Aldehyde dehydrogenase domain-containing protein (5572673) in Aedes aegypti

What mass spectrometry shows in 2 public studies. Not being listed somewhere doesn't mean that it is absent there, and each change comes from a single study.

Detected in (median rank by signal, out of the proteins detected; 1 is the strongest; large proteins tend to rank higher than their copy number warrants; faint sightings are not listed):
  larva — #120 of 860 (1 study)
  testis (Aedes aegypti with Wolbachia pipientis) — #370 of 2400 (1 study)
  embryo (Aedes aegypti with Wolbachia pipientis) — #270 of 1000 (1 study)